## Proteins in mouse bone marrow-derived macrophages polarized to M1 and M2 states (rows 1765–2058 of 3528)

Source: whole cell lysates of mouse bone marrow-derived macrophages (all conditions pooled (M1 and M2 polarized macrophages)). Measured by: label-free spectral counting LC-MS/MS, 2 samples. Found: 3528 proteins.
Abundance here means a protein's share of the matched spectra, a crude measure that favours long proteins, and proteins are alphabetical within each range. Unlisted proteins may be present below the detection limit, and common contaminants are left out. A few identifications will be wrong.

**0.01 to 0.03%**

| gene | protein id |
| --- | --- |
| Aak1 | Q3UHJ0 |
| Abcb7 | Q61102 |
| Acot2 | Q9QYR9 |
| Acp1 | Q9D358 |
| Acp2 | P24638 |
| Actr10 | Q9QZB7 |
| Afdn | Q9QZQ1 |
| Akap8 | Q9DBR0 |
| Akr1b10 | Q8BIV6 |
| Aldh4a1 | Q8CHT0 |
| Ankhd1 | E9PUR0 |
| Ano6 | Q6P9J9 |
| Apobec1 | P51908 |
| Arf5 | P84084 |
| Arfgef2 | A2A5R2 |
| Arl6ip5 | Q8R5J9 |
| Arpp19 | P56212 |
| Aspscr1 | Q8VBT9 |
| Ass1 | P16460 |
| Atg3 | Q9CPX6 |
| Atp2a3 | Q64518 |
| Atxn10 | P28658 |
| Babam2 | Q8K3W0 |
| Bag3 | Q9JLV1 |
| Baz1b | Q9Z277 |
| Bccip | Q9CWI3 |
| Bid | P70444 |
| Bphl | Q8R164 |
| Ca13 | Q9D6N1 |
| Calhm6 | Q8C9E8 |
| Ccdc47 | Q9D024 |
| Cd300ld3 | Q6SJQ5 |
| Cd72 | P21855 |
| Cd9 | P40240 |
| Cdk6 | Q64261 |
| Cds2 | Q99L43 |
| Cers2 | Q924Z4 |
| Chmp2a | Q9DB34 |
| Clybl | Q8R4N0 |
| Cmtr1 | Q9DBC3 |
| Cnot9 | Q9JKY0 |
| Cnpy3 | Q9DAU1 |
| Cnpy4 | Q8BQ47 |
| Commd4 | Q9CQ02 |
| Cox17 | P56394 |
| Cox6c | Q9CPQ1 |
| Cpq | Q9WVJ3 |
| Cpsf2 | O35218 |
| Cpt1a | P97742 |
| Crlf3 | Q9Z2L7 |
| Cst3 | P21460 |
| Cstf2 | Q8BIQ5 |
| Cstf3 | Q99LI7 |
| Cttnbp2nl | Q99LJ0 |
| Cul3 | Q9JLV5 |
| Cul4b | A2A432 |
| Cyb5r1 | Q9DB73 |
| Cybc1 | Q3TYS2 |
| Dcxr | Q91X52 |
| Dek | Q7TNV0 |
| Dhrs4 | Q99LB2 |
| Dkc1 | Q9ESX5 |
| Dpy30 | Q99LT0 |
| Dynlrb1 | P62627 |
| Ech1 | O35459 |
| Elac2 | Q80Y81 |
| Emc8 | O70378 |
| Epn1 | Q80VP1 |
| Ero1b | Q8R2E9 |
| Ethe1 | Q9DCM0 |
| Evi2b | Q8VD58 |
| Exoc1 | Q8R3S6 |
| Exoc2 | Q9D4H1 |
| Fam98b | Q80VD1 |
| Fes | P16879 |
| Fgd3 | O88842 |
| Fkbp1a | P26883 |
| Fkbp8 | O35465 |
| Fn1 | P11276 |
| Fnta | Q61239 |
| Fubp3 | Q3ULP9 |
| Fxr1 | Q61584 |
| Galnt2 | Q6PB93 |
| Gatad2a | Q8CHY6 |
| Gatad2b | Q8VHR5 |
| Gatd1 | Q8BFQ8 |
| Gbp9 | Q8BTS3 |
| Gfm1 | Q8K0D5 |
| Ggh | Q9Z0L8 |
| Gigyf2 | Q6Y7W8 |
| Glipr2 | Q9CYL5 |
| Gltp | Q9JL62 |
| Glyr1 | Q922P9 |
| Gmppa | Q922H4 |
| Gmpr2 | Q99L27 |
| Gnl3 | Q8CI11 |
| Gpx1 | P11352 |
| Grcc10 | O35127 |
| Gsk3b | Q9WV60 |
| Gstk1 | Q9DCM2 |
| Gtf2f1 | Q3THK3 |
| H2-T23 | P06339 |
| Hat1 | Q8BY71 |
| Helz2 | E9QAM5 |
| Hint2 | Q9D0S9 |
| Hook3 | Q8BUK6 |
| Hypk | Q9CR41 |
| Ifi207 | B2RWU7 |
| Il1rn | P25085 |
| Ilvbl | Q8BU33 |
| Irgm2 | A0A140LIF8 |
| Ist1 | Q9CX00 |
| Itgal | P24063 |
| Ivd | Q9JHI5 |
| Jpt1 | P97825 |
| Khdrbs1 | Q60749 |
| Kif3a | P28741 |
| Lactb2 | Q99KR3 |
| Lamtor5 | Q9D1L9 |
| Larp4b | Q6A0A2 |
| Lig1 | P37913 |
| Limd1 | Q9QXD8 |
| Lman1 | Q9D0F3 |
| Lpl | P11152 |
| Lpp | Q8BFW7 |
| Lsm8 | Q6ZWM4 |
| Mad2l1 | Q9Z1B5 |
| Man2c1 | Q91W89 |
| Map2k3 | O09110 |
| Map2k4 | P47809 |
| Mapre2 | Q8R001 |
| Marcksl1 | P28667 |
| Mcmbp | Q8R3C0 |
| Metap2 | O08663 |
| Mia2 | Q91ZV0 |
| Mia3 | Q8BI84 |
| Micos13 | Q8R404 |
| Mob1a | Q921Y0 |
| Mob4 | Q6PEB6 |
| Mon2 | Q80TL7 |
| Mospd2 | Q9CWP6 |
| Mov10 | P23249 |
| Mt1 | P02802 |
| Mt2 | P02798 |
| Mtss1 | Q8R1S4 |
| Myadm | O35682 |
| Myef2 | Q8C854 |
| Naa25 | Q8BWZ3 |
| Naxd | Q9CZ42 |
| Ndc1 | Q8VCB1 |
| Ndrg1 | Q62433 |
| Ndufa12 | Q7TMF3 |
| Ndufa4 | Q62425 |
| Necap1 | Q9CR95 |
| Nek9 | Q8K1R7 |
| Nenf | Q9CQ45 |
| Nfkb2 | Q9WTK5 |
| Nhlrc3 | Q8CCH2 |
| Nmes1 | Q810Q5 |
| Npepl1 | Q6NSR8 |
| Nt5c3a | Q9D020 |
| Nudcd2 | Q9CQ48 |
| Nudt2 | P56380 |
| Numb | Q9QZS3 |
| Nup107 | Q8BH74 |
| Nup160 | Q9Z0W3 |
| Nup205 | Q6ZQG1 |
| Nup54 | Q8BTS4 |
| Nup88 | Q8CEC0 |
| Nutf2 | P61971 |
| Pabpn1 | Q8CCS6 |
| Pacc1 | Q9D771 |
| Pbdc1 | Q9D0B6 |
| Pccb | Q99MN9 |
| Pdcd6 | P12815 |
| Pdlim4 | P70271 |
| Pfdn1 | Q9CWM4 |
| Pgm3 | Q9CYR6 |
| Pgp | Q8CHP8 |
| Phf5a | P83870 |
| Pirb | P97484 |
| Pitpnb | P53811 |
| Plp2 | Q9R1Q7 |
| Pnkp | Q9JLV6 |
| Pnpt1 | Q8K1R3 |
| Polr2a | P08775 |
| Pon3 | Q62087 |
| Ppme1 | Q8BVQ5 |
| Ppp1cb | P62141 |
| Ppp1cc | P63087 |
| Ppp1r9b | Q6R891 |
| Ppp2r5a | Q6PD03 |
| Ppp2r5c | Q60996 |
| Ppp6r3 | Q922D4 |
| Prcp | Q7TMR0 |
| Prpf3 | Q922U1 |
| Ptms | Q9D0J8 |
| Ptpn11 | P35235 |
| Ptpn23 | Q6PB44 |
| Ptpra | P18052 |
| Ptrh2 | Q8R2Y8 |
| Pura | P42669 |
| QNG1 | G3X8U3 |
| Rab3gap1 | Q80UJ7 |
| Rab4b | Q91ZR1 |
| Rabggta | Q9JHK4 |
| Raver1 | Q9CW46 |
| Rbm47 | Q91WT8 |
| Rbms1 | Q91W59 |
| Rfc5 | Q9D0F6 |
| Rnps1 | Q99M28 |
| Rock2 | P70336 |
| Rpa2 | Q62193 |
| Rpl35 | Q6ZWV7 |
| Rps23 | P62267 |
| S100a13 | P97352 |
| Samm50 | Q8BGH2 |
| Scamp1 | Q8K021 |
| Sec13 | Q9D1M0 |
| Sec61b | Q9CQS8 |
| Sec63 | Q8VHE0 |
| Sel1l | Q9Z2G6 |
| Sf3b6 | P59708 |
| Sh3glb2 | Q8R3V5 |
| Slc12a7 | Q9WVL3 |
| Slc16a1 | P53986 |
| Slc25a10 | Q9QZD8 |
| Slc35f6 | Q8VE96 |
| Slc37a2 | Q9WU81 |
| Sltm | Q8CH25 |
| Smap | Q9R0P4 |
| Snrpb2 | Q9CQI7 |
| Snrpg | P62309 |
| Snx27 | Q3UHD6 |
| Spcs2 | Q9CYN2 |
| Specc1 | Q5SXY1 |
| Sra1 | Q80VJ2 |
| Srprb | P47758 |
| Srsf3 | P84104 |
| Srsf5 | O35326 |
| Srsf6 | Q3TWW8 |
| Ssr1 | Q9CY50 |
| Stag2 | O35638 |
| Steap3 | Q8CI59 |
| Stim1 | P70302 |
| Stk10 | O55098 |
| Stt3b | Q3TDQ1 |
| Stxbp5 | Q8K400 |
| Sub1 | P11031 |
| Sympk | Q80X82 |
| Tbc1d13 | Q8R3D1 |
| Tbc1d9b | Q5SVR0 |
| Tbca | P48428 |
| Tecpr1 | Q80VP0 |
| Timm13 | P62075 |
| Timm50 | Q9D880 |
| Tlr13 | Q6R5N8 |
| Tlr2 | Q9QUN7 |
| Tlr7 | P58681 |
| Tmed5 | Q9CXE7 |
| Tnfaip8l2 | Q9D8Y7 |
| Top2b | Q64511 |
| Tpd52l2 | Q9CYZ2 |
| Tpm3 | P21107 |
| Tradd | Q3U0V2 |
| Trim14 | Q8BVW3 |
| Trim47 | Q8C0E3 |
| Trio | Q0KL02 |
| Tsg101 | Q61187 |
| Tsnax | Q9QZE7 |
| Ttll12 | Q3UDE2 |
| Ttn | A2ASS6 |
| Tuba1c | P68373 |
| Txn2 | P97493 |
| Uba5 | Q8VE47 |
| Ube2d3 | P61079 |
| Ube3a | O08759 |
| Ubl4a | P21126 |
| Uchl3 | Q9JKB1 |
| Ufc1 | Q9CR09 |
| Ufd1 | P70362 |
| Upp1 | P52624 |
| Usp39 | Q3TIX9 |
| Usp47 | Q8BY87 |
| Vbp1 | P61759 |
| Vps28 | Q9D1C8 |
| Vps36 | Q91XD6 |
| Vps41 | Q5KU39 |
| Wdr12 | Q9JJA4 |
| Xrn1 | P97789 |
| Yme1l1 | O88967 |
| Zbp1 | Q9QY24 |
| Zbtb7a | O88939 |
| Zc3h11a | Q6NZF1 |